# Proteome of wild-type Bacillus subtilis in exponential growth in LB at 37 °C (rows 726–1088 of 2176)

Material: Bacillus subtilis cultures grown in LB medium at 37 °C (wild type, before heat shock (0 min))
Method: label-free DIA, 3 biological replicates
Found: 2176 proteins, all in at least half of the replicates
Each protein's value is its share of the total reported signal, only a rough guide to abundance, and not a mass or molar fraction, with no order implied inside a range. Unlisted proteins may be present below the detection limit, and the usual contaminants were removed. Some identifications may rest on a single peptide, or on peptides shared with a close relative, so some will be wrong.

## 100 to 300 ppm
gene	protein_name
accB	Biotin carboxyl carrier protein of acetyl-CoA carboxylase
addB	ATP-dependent helicase/deoxyribonuclease subunit B
adeC	Adenine deaminase
alr1	Alanine racemase 1
argF	Ornithine carbamoyltransferase
argH	Argininosuccinate lyase
argR	Arginine repressor
aroB	3-dehydroquinate synthase
aroE	Shikimate dehydrogenase (NADP(+))
aroK	Shikimate kinase
azoR2	FMN-dependent NADH:quinone oxidoreductase 2
birA	Bifunctional ligase/repressor BirA
bmr3	Multidrug resistance protein 3
brxA	Bacilliredoxin BrxA
bshB1	N-acetyl-alpha-D-glucosaminyl L-malate deacetylase 1
carB	Carbamoyl phosphate synthase arginine-specific large chain
cdaA	Cyclic di-AMP synthase CdaA
cggR	Central glycolytic genes regulator
cheA	Chemotaxis protein CheA
cheB	Protein-glutamate methylesterase/protein-glutamine glutaminase
coaBC	Coenzyme A biosynthesis bifunctional protein CoaBC
coaE	Dephospho-CoA kinase
comA	Transcriptional regulatory protein ComA
cotE	Spore coat protein E
crh	HPr-like protein Crh
cutJ	Copper transport protein CutJ
cysI	Sulfite reductase [NADPH] hemoprotein beta-component
dapX	Probable N-acetyl-LL-diaminopimelate aminotransferase
darA	Cyclic di-AMP receptor A
dctA	C4-dicarboxylate transport protein
defA	Peptide deformylase 1
deoD	Purine nucleoside phosphorylase DeoD-type
dgk	Deoxyguanosine kinase
dhbA	2,3-dihydro-2,3-dihydroxybenzoate dehydrogenase
dhbB	Isochorismatase
dhbE	2,3-dihydroxybenzoate-AMP ligase
dinG	3'-5' exonuclease DinG
dnaC	Replicative DNA helicase DnaC
dnaI	Replicative helicase loader DnaI
dus1	Probable tRNA-dihydrouridine synthase 1
ecsA	ABC-type transporter ATP-binding protein EcsA
efeB	Deferrochelatase
etfB	Electron transfer flavoprotein subunit beta
fadB	Probable enoyl-CoA hydratase
fatR	HTH-type transcriptional repressor FatR
fbp	Fructose-1,6-bisphosphatase class 3
fliF	Flagellar M-ring protein
galK	Galactokinase
gbsB	Choline dehydrogenase
gcvPB	Probable glycine dehydrogenase (decarboxylating) subunit 2
gcvT	Aminomethyltransferase
glcD	Glycolate oxidase subunit GlcD
glcF	Probable glycolate oxidase iron-sulfur subunit
glnR	HTH-type transcriptional regulator GlnR
gpsB	Cell cycle protein GpsB
guaC	GMP reductase
hemE	Uroporphyrinogen decarboxylase
hemZ	Oxygen-independent coproporphyrinogen-III oxidase-like protein HemZ
hflX	GTPase HflX
holB	DNA polymerase III subunit delta'
hrcA	Heat-inducible transcription repressor HrcA
htrA	Serine protease Do-like HtrA
ilvD	Dihydroxy-acid dehydratase
immR	HTH-type transcriptional regulator ImmR
iolG	Inositol 2-dehydrogenase/D-chiro-inositol 3-dehydrogenase
iscS1	Putative cysteine desulfurase IscS 1
ispA	Farnesyl diphosphate synthase
ispE	4-diphosphocytidyl-2-C-methyl-D-erythritol kinase
katE	Catalase-2
ktrA	Ktr system potassium uptake protein A
ktrC	Ktr system potassium uptake protein C
liaH	Protein LiaH
lnrK	Transcriptional regulatory protein LnrK
ltaS1	Lipoteichoic acid synthase 1
lysA	Diaminopimelate decarboxylase
lytB	Amidase enhancer
lytC	N-acetylmuramoyl-L-alanine amidase LytC
lytG	Exo-glucosaminidase LytG
mcpB	Methyl-accepting chemotaxis protein McpB
mcpC	Methyl-accepting chemotaxis protein McpC
mecA	Adapter protein MecA 1
menF	Isochorismate synthase MenF
mgfK	Gluconeogenesis factor
mgsA	Methylglyoxal synthase
mhqA	Putative ring-cleaving dioxygenase MhqA
mltG	Endolytic murein transglycosylase
mntB	Manganese transport system ATP-binding protein MntB
moaC	Cyclic pyranopterin monophosphate synthase
motA	Motility protein A
mreBH	Cell shape-determining protein MreBH
mrnC	Mini-ribonuclease 3
msmX	Oligosaccharides import ATP-binding protein MsmX
mtlA	PTS system mannitol-specific EIICB component
mutL	DNA mismatch repair protein MutL
mutS	DNA mismatch repair protein MutS
nadD	Nicotinate-nucleotide adenylyltransferase
nagZ	Beta-hexosaminidase
ndoAI	Antitoxin EndoAI
nfrA1	FMN reductase (NADPH)
noc	Nucleoid occlusion protein
nupC	Nucleoside permease NupC
oppD	Oligopeptide transport ATP-binding protein OppD
pabB	Aminodeoxychorismate synthase component 1
pbpA	Penicillin-binding protein 2A
pbpE	Penicillin-binding protein 4*
pbpX	Putative penicillin-binding protein PbpX
pgpH	Cyclic-di-AMP phosphodiesterase PgpH
phoH	PhoH-like protein
phoP	Alkaline phosphatase synthesis transcriptional regulatory protein PhoP
pncA	Uncharacterized isochorismatase family protein PncA
polX	DNA polymerase/3'-5' exonuclease PolX
prpC	Protein phosphatase PrpC
pth	Peptidyl-tRNA hydrolase
purK	N5-carboxyaminoimidazole ribonucleotide synthase
purR	Purine biosynthesis transcriptional repressor PurR
qcrC	Menaquinol:cytochrome c reductase cytochrome c subunit
rapB	Response regulator aspartate phosphatase B
recJ	Single-stranded-DNA-specific exonuclease RecJ
remA	Extracellular matrix regulatory protein A
rex	Redox-sensing transcriptional repressor Rex
ribBA	Riboflavin biosynthesis protein RibBA
ribE	Riboflavin synthase
ribT	Protein RibT
ridA	2-iminobutanoate/2-iminopropanoate deaminase
rnhB	Ribonuclease HII
rocG	Catabolic NAD-specific glutamate dehydrogenase RocG
rpmE2	Large ribosomal subunit protein bL31B
rqcH	Rqc2 homolog RqcH
rsbU	Phosphoserine phosphatase RsbU
rsgA	Small ribosomal subunit biogenesis GTPase RsgA
rsmE	Ribosomal RNA small subunit methyltransferase E
rulQ	RNA-binding protein YlxQ
sat	Sulfate adenylyltransferase
serB	Phosphoserine phosphatase
serC	Phosphoserine aminotransferase
sipT	Signal peptidase I T
sipU	Signal peptidase I U
speH	S-adenosylmethionine decarboxylase proenzyme
spo0A	Stage 0 sporulation protein A
spoVG	Putative septation protein SpoVG
suhB	Inositol-1-monophosphatase
tagU	Polyisoprenyl-teichoic acid--peptidoglycan teichoic acid transferase TagU
tcyC	L-cystine import ATP-binding protein TcyC
thiE	Thiamine-phosphate synthase
treR	HTH-type transcriptional regulator TreR
truB	tRNA pseudouridine synthase B
tsaE	tRNA threonylcarbamoyladenosine biosynthesis protein TsaE
ugtP	Processive diacylglycerol beta-glucosyltransferase
uppS	Isoprenyl transferase
vpr	Minor extracellular protease Vpr
walK	Sensor histidine kinase WalK
wprA	Cell wall-associated protease
xpt	Xanthine phosphoribosyltransferase
xseA	Exodeoxyribonuclease 7 large subunit
yaaT	Stage 0 sporulation protein YaaT
yabA	Replication initiation control protein YabA
yabB	Probable RNA methyltransferase YabB
yabD	Uncharacterized metal-dependent hydrolase YabD
yacD	Putative peptidyl-prolyl cis-trans isomerase YacD
yacL	Uncharacterized PIN and TRAM-domain containing protein YacL
ycbG	Uncharacterized HTH-type transcriptional regulator YcbG
yceG	Uncharacterized protein YceG
ycgT	Ferredoxin--NADP reductase 1
ycnE	Putative monooxygenase YcnE
ycsE	5-amino-6-(5-phospho-D-ribitylamino)uracil phosphatase YcsE
ydhE	Uncharacterized UDP-glucosyltransferase YdhE
ydiF	Putative ATP-binding protein YdiF
ydiO	Type II methyltransferase M1.BsuMI
ydiS	Type II restriction enzyme BsuMI component YdiS
ydjE	Uncharacterized sugar kinase YdjE
ydjG	Uncharacterized protein YdjG
yebG	Uncharacterized protein YebG
yezG	Immunity protein YezG
yfhM	AB hydrolase superfamily protein YfhM
yfiT	Putative metal-dependent hydrolase YfiT
yfjO	Uncharacterized RNA methyltransferase YfjO
yfmQ	Uncharacterized protein YfmQ
yhaQ	Uncharacterized ABC transporter ATP-binding protein YhaQ
yhcB	Uncharacterized protein YhcB
yhcX	Probable hydrolase YhcX
yhdL	Probable anti-sigma-M factor YhdL
yhdN	Aldo-keto reductase YhdN
yheB	UPF0754 membrane protein YheB
yhgE	Uncharacterized protein YhgE
yhxA	Uncharacterized aminotransferase YhxA
yitK	Nucleotide-binding protein BSU11020
yitL	Uncharacterized protein YitL
yitV	Putative esterase YitV
yjbC	Putative acetyltransferase YjbC
yjbK	Putative triphosphatase YjbK
yjhA	Uncharacterized lipoprotein YjhA
yjlC	Uncharacterized protein YjlC
yjoB	Uncharacterized ATPase YjoB
ykhA	Uncharacterized acyl-CoA thioester hydrolase YkhA
yknW	Membrane protein YknW
ykrA	Putative phosphatase YkrA
ykuP	Probable flavodoxin 2
ykuR	N-acetyldiaminopimelate deacetylase
ykvS	Uncharacterized protein YkvS
ykvY	Putative dipeptidase YkvY
ylbL	Uncharacterized protein YlbL
ylbN	Uncharacterized protein YlbN
ylbP	Uncharacterized N-acetyltransferase YlbP
ylmE	Pyridoxal phosphate homeostasis protein
yloC	Endoribonuclease YloC
yloU	Uncharacterized protein YloU
yloV	Protein YloV
ymaB	Protein YmaB
ymfC	Uncharacterized HTH-type transcriptional regulator YmfC
ymxG	Uncharacterized zinc protease YmxG
yncF	Deoxyuridine 5'-triphosphate nucleotidohydrolase YncF
yndB	Uncharacterized protein YndB
yocR	Uncharacterized sodium-dependent transporter YocR
yopR	SPbeta prophage-derived uncharacterized protein YopR
yozO	Uncharacterized protein YozO
ypoC	Uncharacterized protein YpoC
ypuI	Uncharacterized protein YpuI
yqeB	Uncharacterized protein YqeB
yqgT	Uncharacterized protein YqgT
yqhY	Uncharacterized protein YqhY
yqiG	Probable NADH-dependent flavin oxidoreductase YqiG
yqkF	Uncharacterized oxidoreductase YqkF
yqxC	Putative rRNA methyltransferase YqxC
yqzC	Uncharacterized protein YqzC
yrbC	Probable transcriptional regulatory protein YrbC
yrdC	Uncharacterized isochorismatase family protein YrdC
yrhE	Putative formate dehydrogenase YrhE
yrhF	Uncharacterized protein YrhF
yrkA	UPF0053 protein YrkA
yrkD	Uncharacterized protein YrkD
yrrK	Putative pre-16S rRNA nuclease
yrrS	Uncharacterized membrane protein YrrS
yrzB	UPF0473 protein YrzB
ysmB	Uncharacterized HTH-type transcriptional regulator YsmB
ysnA	dITP/XTP pyrophosphatase
ytfP	Uncharacterized protein YtfP
ytiB	Putative carbonic anhydrase YtiB
ytkD	Putative 8-oxo-dGTP diphosphatase YtkD
ytmB	Uncharacterized protein YtmB
ytoP	Putative aminopeptidase YtoP
ytoQ	Uncharacterized protein YtoQ
ytrF	ABC transporter permease YtrF
ytzG	Uncharacterized RNA pseudouridine synthase YtzG
yueD	Benzil reductase ((S)-benzoin forming)
yueH	Uncharacterized protein YueH
yuiD	Uncharacterized membrane protein YuiD
yusU	Uncharacterized protein YusU
yvbK	Uncharacterized N-acetyltransferase YvbK
yvcA	Putative lipoprotein YvcA
yvcD	TPR repeat-containing protein YvcD
yvcJ	Nucleotide-binding protein YvcJ
yvdT	Uncharacterized HTH-type transcriptional regulator YvdT
yvrH	Transcriptional regulatory protein YvrH
yvrO	Uncharacterized ABC transporter ATP-binding protein YvrO
yvyE	IMPACT family member YvyE
ywbD	Putative ribosomal RNA large subunit methyltransferase YwbD
ywdF	Uncharacterized glycosyltransferase YwdF
ywgA	Uncharacterized protein YwgA
ywlE	Protein-arginine-phosphatase
ywnA	Putative HTH-type transcriptional regulator YwnA
ywnB	Uncharacterized protein YwnB
ywnC	Uncharacterized protein YwnC
ywpJ	Phosphatase YwpJ
yxeH	Putative phosphatase YxeH
yxiG	Uncharacterized protein YxiG
yxkD	UPF0750 membrane protein YxkD
yyaE	Probable oxidoreductase YyaE
yycH	Two-component system WalR/WalK regulatory protein YycH
yydD	Uncharacterized protein YydD
znuA	High-affinity zinc uptake system protein ZnuA

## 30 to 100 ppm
gene	protein
brxC	Monothiol bacilliredoxin BrxC
ccpN	Transcriptional repressor CcpN
cheR	Chemotaxis protein methyltransferase
clpQ	ATP-dependent protease subunit ClpQ
cotC	Spore coat protein C
csrA	Translational regulator CsrA
dat	D-alanine aminotransferase
disA	DNA integrity scanning protein DisA
fliG	Flagellar motor switch protein FliG
floT	Flotillin-like protein FloT
gcvPA	Probable glycine dehydrogenase (decarboxylating) subunit 1
gmuD	6-phospho-beta-glucosidase GmuD
hemW	Heme chaperone HemW
hpr	DNA-binding transcriptional repressor ScoC
iolC	5-dehydro-2-deoxygluconokinase
kapB	Kinase-associated lipoprotein B
lrpA	HTH-type transcriptional regulator LrpA
ltaS2	Lipoteichoic acid synthase 2
malR	Transcriptional regulatory protein MalR
mcsA	Protein-arginine kinase activator protein
mcsB	Protein-arginine kinase
mdtR	HTH-type transcriptional repressor MdtR
moaB	Molybdenum cofactor biosynthesis protein B
mtnD	Acireductone dioxygenase
mtrB	Transcription attenuation protein MtrB
nagA	N-acetylglucosamine-6-phosphate deacetylase
nupN	ABC transporter guanosine-binding protein NupN
opuCA	Glycine betaine/carnitine/choline transport ATP-binding protein OpuCA
pabA	Aminodeoxychorismate/anthranilate synthase component 2
pdxT	Pyridoxal 5'-phosphate synthase subunit PdxT
pnbA	Para-nitrobenzyl esterase
ppnKA	NAD kinase 1
proB	Glutamate 5-kinase 1
proI	Pyrroline-5-carboxylate reductase 2
purL	Phosphoribosylformylglycinamidine synthase subunit PurL
rapC	Regulatory protein RapC
recG	ATP-dependent DNA helicase RecG
recR	Recombination protein RecR
rghR	HTH-type transcriptional repressor RghR
rsbRD	RsbT co-antagonist protein RsbRD
secY	Protein translocase subunit SecY
sigH	RNA polymerase sigma-H factor
spoIIIE	DNA translocase SpoIIIE
sufA	Uncharacterized protein SufA
thiM	Hydroxyethylthiazole kinase
thrZ	Threonine--tRNA ligase 2
thyA2	Thymidylate synthase 2
tmk	Thymidylate kinase
whiA	Probable cell division protein WhiA
xre	HTH-type transcriptional regulator Xre
yaaN	Uncharacterized protein YaaN
ybxB	Uncharacterized protein YbxB
ycdF	Glucose 1-dehydrogenase 2
ycgE	Uncharacterized HTH-type transcriptional regulator YcgE
ycsN	Uncharacterized oxidoreductase YcsN
ydaP	Putative thiamine pyrophosphate-containing protein YdaP
ydbS	UPF0699 transmembrane protein YdbS
ydbT	UPF0699 transmembrane protein YdbT
ydeI	Uncharacterized protein YdeI
ydgI	Putative NAD(P)H nitroreductase YdgI
yerC	Uncharacterized protein YerC
yerO	Uncharacterized HTH-type transcriptional regulator YerO
yflK	Uncharacterized protein YflK
yhcW	Putative phosphatase YhcW
yhdR	Putative aspartate aminotransferase YhdR
yhfP	Putative quinone oxidoreductase YhfP
yjbM	GTP pyrophosphokinase YjbM
yknY	Uncharacterized ABC transporter ATP-binding protein YknY
ylaI	Uncharacterized protein YlaI
yobI	Uncharacterized membrane protein YobI
ypiA	TPR repeat-containing protein YpiA
yqaE	Uncharacterized HTH-type transcriptional regulator YqaE
yqcF	Immunity protein YqcF
yqeK	Bis(5'-nucleosyl)-tetraphosphatase, symmetrical
yrbE	Uncharacterized oxidoreductase YrbE
ysnB	Probable metallophosphoesterase YsnB
ytcD	Uncharacterized HTH-type transcriptional regulator YtcD
ytoI	Uncharacterized protein YtoI
ytpP	Thioredoxin-like protein YtpP
ytrB	ABC transporter ATP-binding protein YtrB
yueB	ESX secretion system protein YueB
yugH	Putative aminotransferase YugH
yukB	ESX secretion system protein YukB
yurK	Uncharacterized HTH-type transcriptional regulator YurK
yvfG	Uncharacterized protein YvfG
yvzF	Uncharacterized protein YvzF
ywcC	Uncharacterized HTH-type transcriptional regulator YwcC
ywjA	Uncharacterized ABC transporter ATP-binding protein YwjA
ywjG	Uncharacterized protein YwjG
ywlC	Threonylcarbamoyl-AMP synthase
ywnH	Putative phosphinothricin acetyltransferase YwnH
yxaF	Uncharacterized HTH-type transcriptional regulator YxaF
yxbC	Uncharacterized protein YxbC